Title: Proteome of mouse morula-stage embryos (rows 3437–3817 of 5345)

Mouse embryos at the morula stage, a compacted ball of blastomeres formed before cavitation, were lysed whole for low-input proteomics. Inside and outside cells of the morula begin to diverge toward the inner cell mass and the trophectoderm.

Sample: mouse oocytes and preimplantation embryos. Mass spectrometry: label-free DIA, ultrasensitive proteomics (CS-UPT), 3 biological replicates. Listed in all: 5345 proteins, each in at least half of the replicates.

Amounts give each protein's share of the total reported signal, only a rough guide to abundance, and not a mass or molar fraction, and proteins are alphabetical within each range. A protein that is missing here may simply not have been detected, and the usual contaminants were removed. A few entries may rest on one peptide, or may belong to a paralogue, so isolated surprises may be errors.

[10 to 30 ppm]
ATP-binding cassette sub-family B member 6 (Abcb6) [Q9DC29]; Very long-chain specific acyl-CoA dehydrogenase, mitochondrial (Acadvl) [P50544]; Acyl-CoA-binding domain-containing protein 6 (Acbd6) [Q9D061]; Probable inactive 1-aminocyclopropane-1-carboxylate synthase-like protein 2 (Accsl) [Q3UX83]; Acyl-coenzyme A thioesterase 1 (Acot1) [O55137]; Acireductone dioxygenase (Adi1) [Q99JT9]; 1-acyl-sn-glycerol-3-phosphate acyltransferase alpha (Agpat1) [O35083]; 1-acyl-sn-glycerol-3-phosphate acyltransferase beta (Agpat2) [Q8K3K7]; 1-acyl-sn-glycerol-3-phosphate acyltransferase epsilon (Agpat5) [Q9D1E8]; S-adenosylhomocysteine hydrolase-like protein 1 (Ahcyl1) [Q80SW1]; A-kinase anchor protein 10, mitochondrial (Akap10) [O88845].
Aldehyde dehydrogenase family 3 member A2 (Aldh3a2) [P47740]; Fructose-bisphosphate aldolase C (Aldoc) [P05063]; Dolichyl pyrophosphate Glc1Man9GlcNAc2 alpha-1,3-glucosyltransferase (Alg8) [Q6P8H8]; Protein angel homolog 2 (Angel2) [Q8K1C0]; Ankyrin repeat domain-containing protein 27 (Ankrd27) [Q3UMR0]; Annexin A11 (Anxa11) [P97384]; Aprataxin and PNK-like factor (Aplf) [Q9D842]; ADP-ribosylation factor GTPase-activating protein 1 (Arfgap1) [Q9EPJ9]; ADP-ribosylation factor-like protein 6-interacting protein 1 (Arl6ip1) [Q9JKW0]; Armadillo-like helical domain-containing protein 3 (Armh3) [Q6PD19]; Beta-arrestin-2 (Arrb2) [Q91YI4].
Arf-GAP with SH3 domain, ANK repeat and PH domain-containing protein 1 (Asap1) [Q9QWY8]; Atlastin-3 (Atl3) [Q91YH5]; V-type proton ATPase 16 kDa proteolipid subunit c (Atp6v0c) [P63082]; ATP synthase mitochondrial F1 complex assembly factor 1 (Atpaf1) [Q811I0]; Transcriptional regulator ATRX (Atrx) [Q61687]; Ataxin-3 (Atxn3) [Q9CVD2]; Small ribosomal subunit protein mS38 (Aurkaip1) [Q9DCJ7]; BRISC and BRCA1-A complex member 1 (Babam1) [Q3UI43]; BRISC and BRCA1-A complex member 2 (Babam2) [Q8K3W0]; Transcription regulator protein BACH1 (Bach1) [P97302]; B-cell receptor-associated protein 29 (Bcap29) [Q61334].
Bcl-2-like protein 1 (Bcl2l1) [Q64373]; Beclin-1 (Becn1) [O88597]; BET1 homolog (Bet1) [O35623]; Biogenesis of lysosome-related organelles complex 1 subunit 3 (Bloc1s3) [Q5U5M8]; Biogenesis of lysosome-related organelles complex 1 subunit 4 (Bloc1s4) [Q8VED2]; Biogenesis of lysosome-related organelles complex 1 subunit 5 (Bloc1s5) [Q8R015]; BMP-2-inducible protein kinase (Bmp2k) [Q91Z96]; Calpain-7 (Capn7) [Q9R1S8]; Catalase (Cat) [P24270]; Coiled-coil domain-containing protein 186 (Ccdc186) [Q8C9S4]; Mitochondrial potassium channel (Ccdc51) [Q3URS9].
Coiled-coil domain-containing protein 93 (Ccdc93) [Q7TQK5]; CD151 antigen (Cd151) [O35566]; Platelet glycoprotein 4 (Cd36) [Q08857]; CD63 antigen (Cd63) [P41731]; CDK5 regulatory subunit-associated protein 3 (Cdk5rap3) [Q99LM2]; CUGBP Elav-like family member 2 (Celf2) [Q9Z0H4]; Cilia- and flagella-associated protein 298 (Cfap298) [Q8BL95]; Cilia- and flagella-associated protein 97 (Cfap97) [Q6ZPR1]; Chromodomain-helicase-DNA-binding protein 1-like (Chd1l) [Q9CXF7]; Charged multivesicular body protein 7 (Chmp7) [Q8R1T1]; Chromosome transmission fidelity protein 18 homolog (Chtf18) [Q8BIW9].
Cytosolic iron-sulfur assembly component 3 (Ciao3) [Q7TMW6]; Anamorsin (Ciapin1) [Q8WTY4]; H(+)/Cl(-) exchange transporter 5 (Clcn5) [Q9WVD4]; Metal transporter CNNM4 (Cnnm4) [Q69ZF7]; Catechol O-methyltransferase domain-containing protein 1 (Comtd1) [Q8BIG7]; Cytochrome c oxidase subunit 7A2, mitochondrial (Cox7a2) [P48771]; Carboxypeptidase A4 (Cpa4) [Q6P8K8]; Cleavage and polyadenylation specificity factor subunit 2 (Cpsf2) [O35218]; Peroxisomal carnitine O-octanoyltransferase (Crot) [Q9DC50]; Cystatin-B (Cstb) [Q62426]; Cytoplasmic tRNA 2-thiolation protein 2 (Ctu2) [Q3U308].
Spliceosome-associated protein CWC15 homolog (Cwc15) [Q9JHS9]; CWF19-like protein 1 (Cwf19l1) [Q8CI33]; Leydig cell tumor 10 kDa protein homolog (D8Ertd738e) [Q8R1F0]; Diazepam-binding inhibitor-like 5 (Dbil5) [O09035]; DET1- and DDB1-associated protein 1 (Dda1) [Q9D9Z5]; DDRGK domain-containing protein 1 (Ddrgk1) [Q80WW9]; Probable ATP-dependent RNA helicase DDX49 (Ddx49) [Q4FZF3]; DnaJ homolog subfamily B member 12 (Dnajb12) [Q9QYI4]; DNA (cytosine-5)-methyltransferase 3B (Dnmt3b) [O88509]; Dedicator of cytokinesis protein 1 (Dock1) [Q8BUR4]; Ribonuclease 3 (Drosha) [Q5HZJ0].
3-beta-hydroxysteroid-Delta(8),Delta(7)-isomerase (Ebp) [P70245]; RNA polymerase II elongation factor ELL (Ell) [O08856]; ER membrane protein complex subunit 1 (Emc1) [Q8C7X2]; Emerin (Emd) [O08579]; Protein enabled homolog (Enah) [Q03173]; Histone acetyltransferase p300 (Ep300) [B2RWS6]; Epsin-2 (Epn2) [Q8CHU3]; DNA excision repair protein ERCC-6 (Ercc6) [F8VPZ5]; ETS domain-containing transcription factor ERF (Erf) [P70459]; Endoplasmic reticulum-Golgi intermediate compartment protein 2 (Ergic2) [Q9CR89]; Serine/threonine-protein kinase/endoribonuclease IRE1 (Ern1) [Q9EQY0].
N-acetyltransferase ESCO2 (Esco2) [Q8CIB9]; Separin (Espl1) [P60330]; Exocyst complex component 4 (Exoc4) [O35382]; Exosome complex component RRP4 (Exosc2) [Q8VBV3]; Protein FAM136A (Fam136a) [Q9CR98]; Protein FAM13C (Fam13c) [Q9DBR2]; Protein FAM177A1 (Fam177a1) [Q8BR63]; Protein FAM83G (Fam83g) [Q5SWY7]; Phenylalanine--tRNA ligase, mitochondrial (Fars2) [Q99M01]; rRNA-processing protein FCF1 homolog (Fcf1) [Q9CTH6]; Protein adenylyltransferase FICD (Ficd) [Q8BIX9].
Pre-mRNA 3'-end-processing factor FIP1 (Fip1l1) [Q9D824]; Flotillin-2 (Flot2) [Q60634]; Hepatocyte nuclear factor 3-alpha (Foxa1) [P35582]; Alpha-(1,6)-fucosyltransferase (Fut8) [Q9WTS2]; Lysosomal alpha-glucosidase (Gaa) [P70699]; GA-binding protein alpha chain (Gabpa) [Q00422]; Large ribosomal subunit protein mL64 (Gadd45gip1) [Q9CR59]; Intron Large complex component GCFC2 (Gcfc2) [Q8BKT3]; Gamma-glutamylaminecyclotransferase (Ggact) [Q923B0]; DNA replication complex GINS protein PSF1 (Gins1) [Q9CZ15]; ARF GTPase-activating protein GIT2 (Git2) [Q9JLQ2].
Alpha-galactosidase A (Gla) [P51569]; Glycerol-3-phosphate acyltransferase 3 (Gpat3) [Q8C0N2]; G patch domain-containing protein 11 (Gpatch11) [Q3UFS4]; Gephyrin (Gphn) [Q8BUV3]; G-patch domain and KOW motifs-containing protein (Gpkow) [Q56A08]; Beta-adrenergic receptor kinase 1 (Grk2) [Q99MK8]; Glycogen synthase kinase-3 alpha (Gsk3a) [Q2NL51]; Maleylacetoacetate isomerase (Gstz1) [Q9WVL0]; Histone H1.0 (H1-0) [P10922]; Histidine ammonia-lyase (Hal) [P35492]; HAUS augmin-like complex subunit 1 (Haus1) [Q8BHX1].
HAUS augmin-like complex subunit 3 (Haus3) [Q8QZX2]; HAUS augmin-like complex subunit 4 (Haus4) [Q8BFT2]; Haloacid dehalogenase-like hydrolase domain-containing protein 3 (Hdhd3) [Q9CYW4]; Protein HEXIM1 (Hexim1) [Q8R409]; Hypoxia-inducible factor 1-alpha inhibitor (Hif1an) [Q8BLR9]; Protein Hikeshi (Hikeshi) [Q9DD02]; Signal peptide peptidase (Hm13) [Q9D8V0]; High mobility group protein HMG-I/HMG-Y (Hmga1) [P17095]; Hyaluronan mediated motility receptor (Hmmr) [Q00547]; Heterogeneous nuclear ribonucleoprotein U-like protein 1 (Hnrnpul1) [Q8VDM6]; BLOC-2 complex member HPS5 (Hps5) [P59438].
Immediate early response 3-interacting protein 1 (Ier3ip1) [Q9CR20]; Protein IMPACT (Impact) [O55091]; Inhibin alpha chain (Inha) [Q04997]; Integrator complex subunit 13 (IntS13) [Q8QZV7]; Integrator complex subunit 3 (Ints3) [Q7TPD0]; IQ motif and SEC7 domain-containing protein 1 (Iqsec1) [Q8R0S2]; Probable E3 ubiquitin-protein ligase IRF2BPL (Irf2bpl) [Q8K3X4]; Interferon regulatory factor 3 (Irf3) [P70671]; Protein IWS1 homolog (Iws1) [Q8C1D8]; BTB/POZ domain-containing protein KCTD5 (Kctd5) [Q8VC57]; Lysine-specific demethylase 3A (Kdm3a) [Q6PCM1].
3-ketodihydrosphingosine reductase (Kdsr) [Q6GV12]; Kinesin-like protein KIFC3 (Kifc3) [O35231]; Kynurenine--oxoglutarate transaminase 3 (Kyat3) [Q71RI9]; Ragulator complex protein LAMTOR3 (Lamtor3) [O88653]; Lysosomal-associated transmembrane protein 4B (Laptm4b) [Q91XQ6]; La-related protein 7 (Larp7) [Q05CL8]; Lipoyl synthase, mitochondrial (Lias) [Q99M04]; DNA ligase 4 (Lig4) [Q8BTF7]; Endoplasmic reticulum junction formation protein lunapark (Lnpk) [Q7TQ95]; Luc7-like protein 3 (Luc7l3) [Q5SUF2]; Cation-dependent mannose-6-phosphate receptor (M6pr) [P24668].
Macoilin (Maco1) [Q7TQE6]; E3 ubiquitin-protein transferase MAEA (Maea) [Q4VC33]; Mitogen-activated protein kinase kinase kinase kinase 2 (Map4k2) [Q61161]; Mitogen-activated protein kinase kinase kinase kinase 4 (Map4k4) [P97820]; Mitogen-activated protein kinase 14 (Mapk14) [P47811]; C-Jun-amino-terminal kinase-interacting protein 3 (Mapk8ip3) [Q9ESN9]; Target of rapamycin complex 2 subunit MAPKAP1 (Mapkap1) [Q8BKH7]; Methionine--tRNA ligase, mitochondrial (Mars2) [Q499X9]; Methylmalonyl-CoA epimerase, mitochondrial (Mcee) [Q9D1I5]; Microspherule protein 1 (Mcrs1) [Q99L90]; Mediator of DNA damage checkpoint protein 1 (Mdc1) [Q5PSV9].
Mediator of RNA polymerase II transcription subunit 6 (Med6) [Q921D4]; LRP chaperone MESD (Mesd) [Q9ERE7]; Mitofusin-2 (Mfn2) [Q80U63]; Mitochondrial genome maintenance exonuclease 1 (Mgme1) [Q9CXC3]; Misshapen-like kinase 1 (Mink1) [Q9JM52]; Proliferation marker protein Ki-67 (Mki67) [E9PVX6]; DNA mismatch repair protein Mlh1 (Mlh1) [Q9JK91]; Malonyl-CoA decarboxylase, mitochondrial (Mlycd) [Q99J39]; Double-strand break repair protein MRE11 (Mre11) [Q61216]; rRNA methyltransferase 3, mitochondrial (Mrm3) [Q5ND52]; Large ribosomal subunit protein uL14m (Mrpl14) [Q9D1I6].
Large ribosomal subunit protein uL23m (Mrpl23) [O35972]; Large ribosomal subunit protein bL27m (Mrpl27) [Q99N92]; Large ribosomal subunit protein uL3m (Mrpl3) [Q99N95]; Large ribosomal subunit protein mL40 (Mrpl40) [Q9Z2Q5]; Large ribosomal subunit protein uL29m (Mrpl47) [Q8K2Y7]; Large ribosomal subunit protein mL53 (Mrpl53) [Q9D1H8]; Large ribosomal subunit protein mL63 (Mrpl57) [Q9CQF8]; Metastasis-associated protein MTA1 (Mta1) [Q8K4B0]; Mitochondrial carrier homolog 2 (Mtch2) [Q791V5]; Metal-response element-binding transcription factor 2 (Mtf2) [Q02395]; Methionine synthase reductase (Mtrr) [Q8C1A3].
E3 ubiquitin-protein ligase MYCBP2 (Mycbp2) [Q7TPH6]; Myeloid-derived growth factor (Mydgf) [Q9CPT4]; N-acetyl-D-glucosamine kinase (Nagk) [Q9QZ08]; Nanos homolog 2 (Nanos2) [P60322]; Probable N-acetyltransferase 14 (Nat14) [Q8BVG8]; Nuclear cap-binding protein subunit 2 (Ncbp2) [Q9CQ49]; F-box only protein 50 (Nccrp1) [G3X9C2]; NADH dehydrogenase [ubiquinone] 1 alpha subcomplex subunit 5 (Ndufa5) [Q9CPP6]; NADH dehydrogenase [ubiquinone] 1 alpha subcomplex assembly factor 3 (Ndufaf3) [Q9JKL4]; NADH dehydrogenase [ubiquinone] 1 beta subcomplex subunit 5, mitochondrial (Ndufb5) [Q9CQH3]; NADH dehydrogenase [ubiquinone] 1 beta subcomplex subunit 7 (Ndufb7) [Q9CR61].
NADH dehydrogenase [ubiquinone] iron-sulfur protein 6, mitochondrial (Ndufs6) [P52503]; Negative elongation factor E (Nelfe) [P19426]; NF-kappa-B inhibitor beta (Nfkbib) [Q60778]; Nuclear factor related to kappa-B-binding protein (Nfrkb) [Q6PIJ4]; Ninein (Nin) [Q61043]; Ninjurin-1 (Ninj1) [O70131]; Ninjurin-2 (Ninj2) [Q9JL89]; NF-kappa-B-activating protein (Nkap) [Q9D0F4]; Diphosphoinositol polyphosphate phosphohydrolase 1 (Nudt3) [Q9JI46]; Nuclear pore complex protein Nup50 (Nup50) [Q9JIH2]; Inositol polyphosphate 5-phosphatase OCRL (Ocrl) [Q6NVF0].
Opioid growth factor receptor (Ogfr) [Q99PG2]; Origin recognition complex subunit 6 (Orc6) [Q9WUJ8]; Oxysterol-binding protein-related protein 8 (Osbpl8) [B9EJ86]; Ubiquitin thioesterase OTUB2 (Otub2) [Q9CQX0]; OTU domain-containing protein 4 (Otud4) [B2RRE7]; Succinyl-CoA:3-ketoacid coenzyme A transferase 2B, mitochondrial (Oxct2b/Oxct2a) [Q9ESL0]; Embryonic polyadenylate-binding protein 2 (Pabpn1l) [Q5XFR0]; Protein kinase C and casein kinase II substrate protein 3 (Pacsin3) [Q99JB8]; p21-activated protein kinase-interacting protein 1 (Pak1ip1) [Q9DCE5]; Protein PALS1 (Pals1) [Q9JLB2]; InaD-like protein (Patj) [Q63ZW7].
Protein PAT1 homolog 1 (Patl1) [Q3TC46]; Choline-phosphate cytidylyltransferase B (Pcyt1b) [Q811Q9]; Programmed cell death protein 6 (Pdcd6) [P12815]; cGMP-inhibited 3',5'-cyclic phosphodiesterase 3A (Pde3a) [Q9Z0X4]; Retinal rod rhodopsin-sensitive cGMP 3',5'-cyclic phosphodiesterase subunit delta (Pde6d) [O55057]; Pyruvate dehydrogenase E1 component subunit alpha, testis-specific form, mitochondrial (Pdha2) [P35487]; [Pyruvate dehydrogenase (acetyl-transferring)] kinase isozyme 1, mitochondrial (Pdk1) [Q8BFP9]; Sister chromatid cohesion protein PDS5 homolog A (Pds5a) [Q6A026]; Prefoldin subunit 5 (Pfdn5) [Q9WU28]; 6-phosphofructo-2-kinase/fructose-2,6-bisphosphatase 1 (Pfkfb1) [P70266]; PHD finger protein 6 (Phf6) [Q9D4J7].
Pyridoxal phosphate phosphatase PHOSPHO2 (Phospho2) [Q9D9M5]; PIH1 domain-containing protein 1 (Pih1d1) [Q9CQJ2]; Phosphatidylinositol 4-phosphate 3-kinase C2 domain-containing subunit alpha (Pik3c2a) [Q61194]; Phosphatidylinositol 4,5-bisphosphate 3-kinase catalytic subunit alpha isoform (Pik3ca) [P42337]; 85/88 kDa calcium-independent phospholipase A2 (Pla2g6) [P97819]; 1-phosphatidylinositol 4,5-bisphosphate phosphodiesterase eta-1 (Plch1) [Q4KWH5]; Phospholipid phosphatase 3 (Plpp3) [Q99JY8]; Bifunctional polynucleotide phosphatase/kinase (Pnkp) [Q9JLV6]; DNA polymerase epsilon subunit 3 (Pole3) [Q9JKP7]; DNA-directed RNA polymerase I subunit RPA34 (Polr1g) [Q76KJ5]; DNA-directed RNA polymerase III subunit RPC3 (Polr3c) [Q9D483].
DNA-directed RNA polymerase, mitochondrial (Polrmt) [Q8BKF1]; Nuclear envelope pore membrane protein POM 121 (Pom121) [Q8K3Z9]; RING-type E3 ubiquitin-protein ligase PPIL2 (Ppil2) [Q9D787]; Peptidyl-prolyl cis-trans isomerase-like 4 (Ppil4) [Q9CXG3]; Serine/threonine-protein phosphatase 4 regulatory subunit 3A (Ppp4r3a) [Q6P2K6]; Serine/threonine-protein phosphatase 4 regulatory subunit 3B (Ppp4r3b) [Q922R5]; Serine/threonine-protein phosphatase 6 regulatory subunit 3 (Ppp6r3) [Q922D4]; Preferentially expressed antigen in melanoma-like protein 7 (Pramel7) [Q810Y8]; Prolyl-tRNA synthetase associated domain-containing protein 1 (Prorsd1) [Q9D820]; Pre-mRNA-splicing factor 38A (Prpf38a) [Q4FK66]; Small ribosomal subunit protein mS39 (Ptcd3) [Q14C51].
Prostaglandin E synthase 2 (Ptges2) [Q8BWM0]; Probable peptidyl-tRNA hydrolase (Ptrh1) [Q8BW00]; Putative peptidyl-tRNA hydrolase PTRHD1 (Ptrhd1) [D3Z4S3]; Transcriptional regulator protein Pur-beta (Purb) [O35295]; Pseudouridylate synthase 1 homolog (Pus1) [Q9WU56]; Mitochondrial protein C2orf69 homolog (Q9D9H8); KH domain-containing RNA-binding protein QKI (Qki) [Q9QYS9]; Transcriptional regulator QRICH1 (Qrich1) [Q3UA37]; R3H domain-containing protein 2 (R3hdm2) [Q80TM6]; Ras-related protein Rab-23 (Rab23) [P35288]; Ras-related protein Rab-38 (Rab38) [Q8QZZ8].
Rab GTPase-binding effector protein 1 (Rabep1) [O35551]; Cell cycle checkpoint protein RAD17 (Rad17) [Q6NXW6]; Ras-specific guanine nucleotide-releasing factor RalGPS2 (Ralgps2) [Q9ERD6]; Serine hydrolase RBBP9 (Rbbp9) [O88851]; Pre-mRNA-splicing factor RBM22 (Rbm22) [Q8BHS3]; RNA-binding protein 38 (Rbm38) [Q62176]; RNA-binding motif protein, X chromosome (Rbmx) [Q9WV02]; RING finger and CHY zinc finger domain-containing protein 1 (Rchy1) [Q9CR50]; REST corepressor 1 (Rcor1) [Q8CFE3]; Retinol dehydrogenase 12 (Rdh12) [Q8BYK4]; Receptor expression-enhancing protein 6 (Reep6) [Q9JM62].
Reticulophagy regulator 2 (Retreg2) [Q6NS82]; Regulator of G-protein signaling 10 (Rgs10) [Q9CQE5]; GTP-binding protein Rheb (Rheb) [Q921J2]; N-acetylaspartylglutamate synthase A (Rimkla) [Q6PFX8]; RAB7A-interacting MON1-CCZ1 complex subunit 1 (Rimoc1) [Q8BR90]; Ribonuclease H2 subunit C (Rnaseh2c) [Q9CQ18]; E3 ubiquitin-protein ligase RNF115 (Rnf115) [Q9D0C1]; E3 ubiquitin-protein ligase BRE1B (Rnf40) [Q3U319]; Ribosomal protein eL22-like 1 (Rpl22l1) [Q9D7S7]; Ribonuclease P protein subunit p30 (Rpp30) [O88796]; Ribosomal RNA-processing protein 8 (Rrp8) [Q9DB85].
Regulatory solute carrier protein family 1 member 1 (Rsc1a1) [Q9ER99]; Polycomb protein SCMH1 (Scmh1) [Q8K214]; Retinoid-inducible serine carboxypeptidase (Scpep1) [Q920A5]; 45 kDa calcium-binding protein (Sdf4) [Q61112]; Succinate dehydrogenase assembly factor 3, mitochondrial (Sdhaf3) [Q8BQU3]; Signal peptidase complex catalytic subunit SEC11A (Sec11a) [Q9R0P6]; Selenoprotein S (Selenos) [Q9BCZ4]; Semaphorin-4B (Sema4b) [Q62179]; SH2 domain-containing protein 3C (Sh2d3c) [Q9QZS8]; SID1 transmembrane family member 2 (Sidt2) [Q8CIF6]; NAD-dependent protein lipoamidase sirtuin-4, mitochondrial (Sirt4) [Q8R216].
Sickle tail protein (Skt) [A2AQ25]; Mitochondrial adenyl nucleotide antiporter SLC25A25 (Slc25a25) [A2ASZ8]; Long-chain fatty acid transport protein 1 (Slc27a1) [Q60714]; Probable proton-coupled zinc antiporter SLC30A3 (Slc30a3) [P97441]; Cystine/glutamate transporter (Slc7a11) [Q9WTR6]; SRA stem-loop-interacting RNA-binding protein, mitochondrial (Slirp) [Q9D8T7]; Mothers against decapentaplegic homolog 2 (Smad2) [Q62432]; SWI/SNF-related matrix-associated actin-dependent regulator of chromatin subfamily B member 1 (Smarcb1) [Q9Z0H3]; Structural maintenance of chromosomes protein 3 (Smc3) [Q9CW03]; Structural maintenance of chromosomes protein 5 (Smc5) [Q8CG46]; Structural maintenance of chromosomes protein 6 (Smc6) [Q924W5].
Serine/threonine-protein kinase SMG1 (Smg1) [Q8BKX6]; Vacuolar-sorting protein SNF8 (Snf8) [Q9CZ28]; Sorting nexin-1 (Snx1) [Q9WV80]; Kinetochore protein Spc25 (Spc25) [Q3UA16]; Sphingosine kinase 2 (Sphk2) [Q9JIA7]; 28S rRNA (uridine-N(3))-methyltransferase (Spout1) [Q3UHX9]; STING ER exit protein (Steep1) [Q8VDP2]; Striatin-4 (Strn4) [P58404]; Syntaxin-18 (Stx18) [Q8VDS8]; Syntaxin-6 (Stx6) [Q9JKK1]; Syntaxin-binding protein 1 (Stxbp1) [O08599].
Succinate--CoA ligase [GDP-forming] subunit beta, mitochondrial (Suclg2) [Q9Z2I8]; Small ubiquitin-related modifier 3 (Sumo3) [Q9Z172]; Synapse-associated protein 1 (Syap1) [Q9D5V6]; Synaptonemal complex protein 2-like (Sycp2l) [A0A0M3U1B0]; Nesprin-3 (Syne3) [Q4FZC9]; E3 ubiquitin-protein ligase synoviolin (Syvn1) [Q9DBY1]; Transducin beta-like protein 2 (Tbl2) [Q9R099]; FAST kinase domain-containing protein 4 (Tbrg4) [Q91YM4]; Protein TCL1B4 (Tcl1b4) [P56844]; Testis development-related protein (Tdrp) [Q8C5P7]; Transcriptional enhancer factor TEF-3 (Tead4) [Q62296].
THO complex subunit 1 (Thoc1) [Q8R3N6]; THO complex subunit 6 homolog (Thoc6) [Q5U4D9]; Thymocyte nuclear protein 1 (Thyn1) [Q91YJ3]; Rho guanine nucleotide exchange factor TIAM1 (Tiam1) [Q60610]; Transducin-like enhancer protein 4 (Tle4) [Q62441]; Transmembrane 9 superfamily member 1 (Tm9sf1) [Q9DBU0]; Transmembrane emp24 domain-containing protein 1 (Tmed1) [Q3V009]; Transmembrane protein 143 (Tmem143) [Q8VD26]; Transmembrane protein 19 (Tmem19) [Q91W52]; Transmembrane protein 209 (Tmem209) [Q8BRG8]; Sigma intracellular receptor 2 (Tmem97) [Q8VD00].
TOM1-like protein 2 (Tom1l2) [Q5SRX1]; Torsin-1A-interacting protein 1 (Tor1aip1) [Q921T2]; Torsin-1B (Tor1b) [Q9ER41]; Tropomyosin beta chain (Tpm2) [P58774]; Trafficking protein particle complex subunit 12 (Trappc12) [Q8K2L8]; Trafficking protein particle complex subunit 2 (Trappc2) [Q9CQP2]; Trafficking protein particle complex subunit 9 (Trappc9) [Q3U0M1]; E3 ubiquitin-protein ligase Trim36 (Trim36) [Q80WG7]; Tetratricopeptide repeat protein 33 (Ttc33) [Q9D6K7]; Twinfilin-2 (Twf2) [Q9Z0P5]; Thioredoxin reductase 3 (Txnrd3) [Q99MD6].
Ubiquitin-associated and SH3 domain-containing protein B (Ubash3b) [Q8BGG7]; Ubiquitin-conjugating enzyme E2 J2 (Ube2j2) [Q6P073]; Ubiquitin-conjugating enzyme E2 Q2 (Ube2q2) [Q8K2Z8]; E3 ubiquitin-protein ligase UBR2 (Ubr2) [Q6WKZ8]; Ubiquitin-fold modifier 1 (Ufm1) [P61961]; Uracil-DNA glycosylase (Ung) [P97931]; Uroporphyrinogen decarboxylase (Urod) [P70697]; Ubiquitin carboxyl-terminal hydrolase 37 (Usp37) [Q8C0R0]; Ubiquitin carboxyl-terminal hydrolase 4 (Usp4) [P35123]; Small subunit processome component 20 homolog (Utp20) [Q5XG71]; U3 small nucleolar RNA-associated protein 4 homolog (Utp4) [Q8R2N2].
U3 small nucleolar RNA-associated protein 6 homolog (Utp6) [Q8VCY6]; Valine--tRNA ligase, mitochondrial (Vars2) [Q3U2A8]; Protein virilizer homolog (Virma) [A2AIV2]; Vam6/Vps39-like protein (Vps39) [Q8R5L3]; Vacuolar protein sorting-associated protein 53 homolog (Vps53) [Q8CCB4]; Vacuolar protein sorting-associated protein 72 homolog (Vps72) [Q62481]; Vesicle transport through interaction with t-SNAREs homolog 1A (Vti1a) [O89116]; pre-mRNA 3' end processing protein WDR33 (Wdr33) [Q8K4P0]; NEDD4-like E3 ubiquitin-protein ligase WWP2 (Wwp2) [Q9DBH0]; X-ray repair cross-complementing protein 6 (Xrcc6) [P23475]; Tyrosine-protein kinase ZAP-70 (Zap70) [P43404].
Zygote arrest protein 1 (Zar1) [Q80SU3]; Zinc finger CCCH domain-containing protein 3 (Zc3h3) [Q8CHP0]; Zinc finger CCCH domain-containing protein 4 (Zc3h4) [Q6ZPZ3]; AN1-type zinc finger protein 2A (Zfand2a) [Q9JII7]; AN1-type zinc finger protein 2B (Zfand2b) [Q91X58]; mRNA decay activator protein ZFP36L2 (Zfp36l2) [P23949]; E3 ubiquitin-protein ligase ZNF598 (Znf598) [Q80YR4].